== PRODH (Proline dehydrogenase 1, mitochondrial) in Homo sapiens [O43272] ==

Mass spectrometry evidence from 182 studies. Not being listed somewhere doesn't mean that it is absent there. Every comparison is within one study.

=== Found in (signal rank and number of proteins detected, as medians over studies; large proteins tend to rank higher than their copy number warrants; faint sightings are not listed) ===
OE19 cells  no. 390 of 3200 (1 study)
NUGC-4 cells  no. 420 of 2300 (1 study)
kidney tubules  no. 770 of 5000 (1 study)
prefrontal cortex  no. 1300 of 8500 (1 study)
jejunal enterocytes  no. 1200 of 6200 (1 study)
nasal epithelium ALI culture (Homo sapiens with Severe acute respiratory syndrome coronavirus 2)  no. 980 of 4300 (1 study)
kidney tubulointerstitium  no. 1200 of 6800 (1 study)
nasal epithelium ALI culture  no. 1000 of 4300 (1 study)
IGROV1 cells  no. 1100 of 5200 (1 study)
pluripotent stem cells  no. 1300 of 5600 (1 study)
kidney cortex  no. 1200 of 4600 (2 studies)
olfactory bulb  no. 990 of 3000 (2 studies, 910 to 1100)
RMG-1 cells  no. 1000 of 2500 (1 study)
Merkel cell carcinoma xenograft tumor (Homo sapiens with Mus musculus)  no. 2100 of 11000 (1 study)
CA1 region of hippocampus  no. 1500 of 5300 (1 study)
entorhinal cortex  no. 1500 of 4800 (1 study)
OMM2.3 cells  no. 1300 of 3300 (1 study)
cerebellum  no. 1400 of 3700 (5 studies, 1100 to 2300)
induced hepatocytes  no. 1800 of 5900 (1 study)
2102Ep cells  no. 1400 of 3200 (1 study)
jejunal mucosa  no. 2000 of 6400 (1 study)
retinal pigment epithelium  no. 2100 of 7100 (1 study)
Purkinje cells  no. 1400 of 3400 (1 study)
perirhinal cortex  no. 1800 of 4900 (1 study)
epithelium overlying fibroblastic foci  no. 1300 of 2500 (1 study)
kidney  no. 1700 of 4500 (3 studies, 1300 to 2200)
ovarian carcinoma  no. 1700 of 4400 (1 study)
NUGC cells  no. 1300 of 2200 (1 study)
honeycomb cyst airway  no. 1700 of 3500 (1 study)
embryoid bodies  no. 2400 of 7200 (1 study)
temporal cortex  no. 2000 of 4800 (2 studies, 1900 to 2100)
HepaRG cells  no. 1400 of 2200 (2 studies, 1300 to 1500)
induced pluripotent stem cells  no. 2600 of 7800 (13 studies, middle half 2300 to 4000)
differentiated neural progenitor cells  no. 2300 of 5900 (1 study)
stem cell-derived cerebral organoids  no. 2300 of 5600 (1 study)
small airway  no. 1600 of 2600 (1 study)
hippocampus  no. 2000 of 4200 (3 studies, 1500 to 2100)
exocrine pancreas parenchyma  no. 2500 of 5900 (1 study)
hepatocytes  no. 2300 of 5200 (2 studies, 2200 to 2400)
dentate gyrus  no. 2300 of 4900 (1 study)
meninges  no. 1600 of 2400 (1 study)
cerebral cortex  no. 2400 of 5500 (4 studies, 1300 to 2700)
substantia nigra  no. 2400 of 5000 (2 studies, 1800 to 2900)
SK-BR-3 cells  no. 2300 of 4400 (2 studies, 1200 to 3300)
trophectoderm-like cells  no. 3200 of 8600 (1 study)
white matter  no. 2500 of 5200 (2 studies, 2000 to 2900)
H9 embryonic stem cells  no. 2300 of 4600 (1 study)
MFM223 and MDA-MB-231 cells  no. 2900 of 6900 (1 study)
anterior lens capsule  no. 2600 of 5500 (1 study)
MDA-MB-468 cells  no. 3200 of 8200 (2 studies, 2800 to 3500)
tonsil  no. 2500 of 5000 (1 study)
intestine  no. 1800 of 2600 (1 study)
iPSC-derived cardiomyocytes  no. 3700 of 11000 (1 study)
patient-derived tumoroids  no. 2800 of 6600 (1 study)
brainstem  no. 2200 of 4000 (1 study)
enteroids  no. 2800 of 6300 (1 study)
iPSC-derived neurons  no. 3100 of 7400 (2 studies, 3000 to 3200)
embryonic stem cells  no. 3300 of 8100 (4 studies, 2100 to 6400)
naive pluripotent stem cells  no. 2400 of 4300 (1 study)
pancreatic stroma  no. 2800 of 5300 (1 study)
middle temporal gyrus  no. 2200 of 3200 (1 study)
frontal cortex  no. 2500 of 4100 (3 studies, 1300 to 2700)
iPS cells  no. 2400 of 3800 (2 studies, 2000 to 2800)
WaGa cells (Homo sapiens with Merkel cell polyomavirus)  no. 2500 of 4200 (1 study)
brain  no. 2700 of 4900 (4 studies, 1800 to 3900)
ileum  no. 2300 of 3500 (1 study)
intestinal epithelial cell monolayers  no. 2900 of 5500 (1 study)
HAP1 cells  no. 3300 of 7100 (9 studies, middle half 3000 to 4400)
lung  no. 3000 of 5800 (5 studies, 1700 to 3300)
ChiPS4 cells  no. 2500 of 3900 (1 study)
bile duct  no. 2700 of 4600 (1 study)
premotor cortex  no. 2500 of 3700 (1 study)
cerebral organoids  no. 3200 of 6100 (4 studies, 2900 to 4600)
occipital cortex  no. 2600 of 3800 (1 study)
MDA-MB-415 cells  no. 2700 of 4000 (1 study)
BT-474 cells  no. 3300 of 6100 (3 studies, 1100 to 5700)
parietal cortex  no. 2600 of 3700 (1 study)
COR-L24 cells  no. 3900 of 8500 (1 study)
liver  no. 3000 of 4900 (7 studies, 2600 to 4200)
breast tumor  no. 3600 of 6700 (1 study)
NCI-H660 cells  no. 4300 of 9500 (1 study)
Ishikawa cells  no. 3700 of 6800 (1 study)
T47D cells  no. 3400 of 5600 (3 studies, 1600 to 3400)
skin  no. 3300 of 5200 (1 study)
A549 cells  no. 4000 of 7500 (3 studies, 3700 to 4500)
Caco-2 cells (Homo sapiens with Severe acute respiratory syndrome coronavirus 2)  no. 3300 of 5200 (1 study)
ovarian clear cell carcinoma cells  no. 3700 of 6100 (1 study)
MCF10A cells  no. 3900 of 6800 (2 studies, 3800 to 3900)
lung tumor  no. 3300 of 4700 (3 studies, 2000 to 4500)
DU145 cells  no. 3700 of 6200 (2 studies, 3600 to 3900)
left ventricle  no. 3800 of 6100 (2 studies, 3300 to 4300)
proximal tubular epithelial cells  no. 3900 of 6400 (1 study)
MCF7 and T47D cells  no. 4200 of 7400 (1 study)
MCF-7 cells  no. 4300 of 6800 (2 studies, 2600 to 5900)
myocardium  no. 4100 of 6000 (1 study)
N/TERT-1 keratinocytes  no. 4400 of 6900 (1 study)
induced neurons  no. 5000 of 8700 (2 studies, 4100 to 6000)
transplanted colon organoids  no. 4400 of 6700 (1 study)
foreskin fibroblasts  no. 4700 of 7200 (1 study)
kidney tubular epithelial cells  no. 5400 of 9200 (1 study)
iPSC-derived retinal pigment epithelium  no. 4900 of 7600 (1 study)
colon organoids  no. 5100 of 7400 (1 study)
head and neck squamous cell carcinoma tumor  no. 5700 of 9200 (1 study)
gastric cancer cell lines  no. 5100 of 7500 (1 study)
iPSC-derived astrocytes (Homo sapiens with JC polyomavirus)  no. 5200 of 7600 (1 study)
HCT116 cells  no. 7500 of 11000 (1 study)

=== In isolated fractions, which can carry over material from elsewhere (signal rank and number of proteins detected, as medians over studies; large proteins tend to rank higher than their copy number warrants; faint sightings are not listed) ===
retinal pigment epithelium, mitochondria-enriched fraction  no. 310 of 4100 (1 study)
substantia nigra, synaptosomes  no. 240 of 1100 (1 study)
NCCIT cells, membranes  no. 750 of 3400 (1 study)
Caco-2 cells, membranes  no. 660 of 2600 (1 study)
HAP1 cells, mitochondria  no. 690 of 2700 (1 study)
cerebral cortex, synaptoneurosomes  no. 1000 of 5400 (1 study)
induced pluripotent stem cells, mitochondria-enriched membranes  no. 890 of 3300 (1 study)
spinal cord, synaptoneurosomes  no. 1300 of 5500 (1 study)

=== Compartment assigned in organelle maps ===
mitochondrial membrane  HCC827 cells, MCF7 cells, NCI-H322 cells
mitochondrion  liver

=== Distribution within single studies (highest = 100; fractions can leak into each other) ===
SK-BR-3 cells 100, LCC2 cells 38, MCF7 cells 26, HCC1187 cells 26, down to HCC1569 cells 22
CAL-51 cells 100, HCC1419 cells 51, HCC1143 cells 25, T47D cells 23, down to MDA-MB-157 cells 14
MDA-MB-453 cells 100, MDA-MB-468 cells 29, MDA-MB-231 cells 26, SUM185PE cells 22, down to HCC1937 cells 17
hepatocytes 100
embryoid bodies 100, induced pluripotent stem cells 95, foreskin fibroblasts 37
embryonic stem cells 100, embryoid bodies 90, foreskin fibroblasts 49
COR-L24 cells 100, TT cells 20, KYSE-270 cells 9
2102Ep cells 100, embryonic stem cells 52
Caco-2 cells membranes 100
induced pluripotent stem cells 100
IGROV1 cells 100, CaOV3 cells 8
fractions of MDA-MB-231 cells: large extracellular vesicles 100, motile vesicles 24

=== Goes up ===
cisplatin vs dimethylformamide vehicle — human A549 lung carcinoma cells — 2-fold (n=5)
YRDC knockdown vs control knockdown, both in high threonine medium — human GSC456 glioblastoma stem cells — 1.5-fold (n=4)
day 12 of HC3X differentiation vs day 0 undifferentiated — human induced pluripotent stem cells undergoing hepatogenic differentiation — 4.7-fold (n=4)
PHD2 and GSTP1 double knockout vs control — human HT29 colorectal cancer cells — 1.5-fold (n=3)
day 2 vs day 0 of neuronal differentiation — H9 human embryonic stem cells differentiating into induced neurons by NGN2 induction — 1.4-fold (n=2)
iPSC 201B7 vs parental dermal fibroblasts — human induced pluripotent stem cells 201B7 vs human dermal fibroblasts HDF1388 in culture — quantified only in iPSC (n=3)
day 3 of neuronal differentiation vs undifferentiated iPSCs — human KOLF2.1J iPSCs differentiated into neurons in culture — 1.9-fold (n=5)
day 7 of neuronal differentiation vs undifferentiated iPSCs — human KOLF2.1J iPSCs differentiated into neurons in culture — 5.2-fold (n=5)
day 10 of neuronal differentiation vs undifferentiated iPSCs — human KOLF2.1J iPSCs differentiated into neurons in culture — 4.3-fold (n=5)
day 14 of neuronal differentiation vs undifferentiated iPSCs — human KOLF2.1J iPSCs differentiated into neurons in culture — 4.1-fold (n=5); this study has 2 more such comparisons
day 4 of differentiation vs day 0 iPSCs — human Ff-I01 iPSCs differentiated into hepatocyte-like cells in 2D culture — 1.6-fold (n=2)
day 7 of differentiation vs day 0 iPSCs — human Ff-I01 iPSCs differentiated into hepatocyte-like cells in 2D culture — 2.3-fold (n=3)
day 9 of differentiation vs day 0 iPSCs — human Ff-I01 iPSCs differentiated into hepatocyte-like cells in 2D culture — 2.6-fold (n=3)
day 11 of differentiation vs day 0 iPSCs — human Ff-I01 iPSCs differentiated into hepatocyte-like cells in 2D culture — 1.7-fold (n=3)
day 17 of differentiation vs day 0 iPSCs — human Ff-I01 iPSCs differentiated into hepatocyte-like cells in 2D culture — 1.5-fold (n=2)
apical-out suspension culture vs Matrigel culture, both in differentiation medium for 6 days — human jejunal enteroids derived from adult stem cells — 4.3-fold (n=4)
day 18 vs day 14 of differentiation — iPSC-derived human kidney organoids, cellular fraction — 22-fold (n=3)
cisplatin-resistant vs cisplatin-sensitive — human MDA-MB-231 triple-negative breast cancer cells — 2.2-fold (n=3)
day 3 vs day 0 of neuronal induction, 2D culture — human ReNcell neural stem cells differentiated into neurons — 7.4-fold (n=2)
day 8 vs day 0 of neuronal induction, 2D culture — human ReNcell neural stem cells differentiated into neurons — 9.8-fold (n=2)
day 18 vs day 0 of neuronal induction, 2D culture — human ReNcell neural stem cells differentiated into neurons — 12-fold (n=2)
day 3 vs day 0 of neuronal induction, 3D culture — human ReNcell neural stem cells differentiated into neurons — 4.1-fold (n=2); this study has 2 more such comparisons
long-term endurance training vs untrained, in men — vastus lateralis skeletal muscle of adult men — 1.5-fold (n=9)
hypoxia vs normoxia, both at pH 7.4 — human SW1222 colorectal cancer cells — 2.3-fold (n=3)
hypoxia vs normoxia, both at pH 6.4 — human SW1222 colorectal cancer cells — 1.5-fold (n=3)
semantic dementia vs non-demented controls — laser-microdissected grey matter of temporal cortex from human post-mortem brain — 1.8-fold (n=22)
2% DMSO vs N2B27 medium without DMSO — human naive pluripotent stem cells differentiated in 2D culture toward trophectoderm — 2.5-fold

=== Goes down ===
day 25 vs day 0 of differentiation — human cerebral organoids derived from stem cells — 1.9-fold (n=4)
day 43 vs day 0 of differentiation — human cerebral organoids derived from stem cells — 3.1-fold (n=4)
day 70 vs day 0 of differentiation — human cerebral organoids derived from stem cells — 2.3-fold (n=4)
day 120 vs day 0 of differentiation — human cerebral organoids derived from stem cells — 2.6-fold (n=4)
cortical organoids (IDMA medium) vs undifferentiated iPSCs — 10-week cortical organoids differentiated from human induced pluripotent stem cells vs human induced pluripotent stem cells (UCLiOO017-A-1 line) — quantified only in iPSC (n=3)
GC7 vs untreated — human DU145 prostate cancer cells — 1.6-fold (n=3)
cerebral amyloid angiopathy vs non-demented controls (Braak 0-3) — frontal cortex tissue homogenates from human donors — 1.5-fold (n=5)
gefitinib-resistant HCC827/GR vs parental HCC827 — human HCC827 lung adenocarcinoma cells — 11-fold (n=3)
CB039 (24 h) vs DMSO — human HCT-116 colon cancer cells — 1.9-fold (n=4)
non-peripartum cardiomyopathy vs healthy donors — left ventricular myocardium of adult women — 2.1-fold (n=4)
induced hepatocytes vs iPSCs, both control — induced hepatocytes differentiated from human iPSCs in culture vs human induced pluripotent stem cells — 1.7-fold (n=5)
day 6 vs day 0 of neuronal differentiation — H9 human embryonic stem cells differentiating into induced neurons by NGN2 induction — 2.2-fold (n=2)
day 8 vs day 0 of neuronal differentiation — H9 human embryonic stem cells differentiating into induced neurons by NGN2 induction — 3.6-fold (n=2)
day 10 vs day 0 of neuronal differentiation — H9 human embryonic stem cells differentiating into induced neurons by NGN2 induction — 5.1-fold (n=2)
day 12 vs day 0 of neuronal differentiation — H9 human embryonic stem cells differentiating into induced neurons by NGN2 induction — 7.2-fold (n=2)
day 7 of neuronal induction vs undifferentiated iPSCs — human iPSC-derived cells carrying doxycycline-inducible NGN2, cultured feeder-free — 2.8-fold (n=3)
day 14 of neuronal induction vs undifferentiated iPSCs — human iPSC-derived cells carrying doxycycline-inducible NGN2, cultured feeder-free — 2.6-fold (n=3)
Crohn's disease vs healthy control — intestinal biopsies (ileum or colon) from newly diagnosed, treatment-naive patients and healthy controls — 2.2-fold (n=67)
iPSC-derived endothelial cells (day 21) vs undifferentiated iPSCs — human iPSC-derived endothelial cells vs human induced pluripotent stem cells — quantified only in iPSC (n=3)
passage 0 vs day 17 of differentiation — human induced pluripotent stem cells differentiated into keratinocytes in culture — 4.6-fold (n=5)
lymphocyte-rich hepatocellular carcinoma vs adjacent normal tissue — formalin-fixed paraffin-embedded liver tissue from patients with hepatocellular carcinoma — 3.3-fold (n=13)
LNCaP prostate cancer cells vs benign RWPE-1 cells, both in MEM — human LNCaP prostate cancer cells vs human RWPE-1 benign prostate epithelial cells — quantified only in RWPE-1 MEM (n=3)
PC3 prostate cancer cells vs benign RWPE-1 cells, both in MEM — human PC3 prostate cancer cells vs human RWPE-1 benign prostate epithelial cells — quantified only in RWPE-1 MEM (n=3)
rosiglitazone vs DMSO (4 days) — in vitro differentiated human SGBS adipocytes — 2-fold (n=4)
rosiglitazone vs DMSO (8 days) — in vitro differentiated human SGBS adipocytes — 1.8-fold (n=3)
10 µM TBBPA vs DMSO (8 days) — in vitro differentiated human SGBS adipocytes — 1.5-fold (n=4)
10 µM TBBPS vs DMSO (8 days) — in vitro differentiated human SGBS adipocytes — 2.1-fold (n=4)
10 µM TCBPS vs DMSO (8 days) — in vitro differentiated human SGBS adipocytes — 1.8-fold (n=4)
1 day vs 0 min of differentiation — human pluripotent stem cells differentiating into cerebral organoids — 1.3-fold (n=4)
4 days vs 0 min of differentiation — human pluripotent stem cells differentiating into cerebral organoids — 2.2-fold (n=4)
8 days vs 0 min of differentiation — human pluripotent stem cells differentiating into cerebral organoids — 2.6-fold (n=4)
acidic pH 6.4 vs pH 7.4, both in hypoxia — human SW1222 colorectal cancer cells — 1.6-fold (n=3)

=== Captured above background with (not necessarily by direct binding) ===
AFG3L2-His pull-down vs cells without His-tagged bait — anti-His pull-downs from human HEK293T Flp-In T-REx cells after DSP cross-linking and digitonin lysis — 6.7-fold (n=4)
AFG3L2 E408Q-His pull-down vs cells without His-tagged bait — anti-His pull-downs from human HEK293T Flp-In T-REx cells after DSP cross-linking and digitonin lysis — 3.5-fold (n=4)

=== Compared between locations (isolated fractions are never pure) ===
embryonal carcinoma cells vs foreskin fibroblasts — Homo sapiens — quantified only in EC cells (n=3)
embryonic stem cells vs foreskin fibroblasts — Homo sapiens — quantified only in hESCs (n=3)
fibroblasts vs iPSCs — Homo sapiens — 2.5-fold lower (n=3)
foreskin fibroblasts vs H9 embryonic stem cells — Homo sapiens — 1.4-fold lower (n=3)
foreskin fibroblasts vs HS980 embryonic stem cells — Homo sapiens — 2.1-fold lower (n=3)
hepatic stellate cells vs hepatocytes — Homo sapiens — quantified only in Hepatocytes (n=3)
HUVECs vs iPSCs — Homo sapiens — quantified only in iPSC (n=3)
hiPS cells vs HEK293 cells, both carrying inducible KRAB-dCas9 — Homo sapiens — 49-fold higher (n=3)
liver sinusoidal endothelial cells vs hepatocytes — Homo sapiens — quantified only in Hepatocytes (n=3)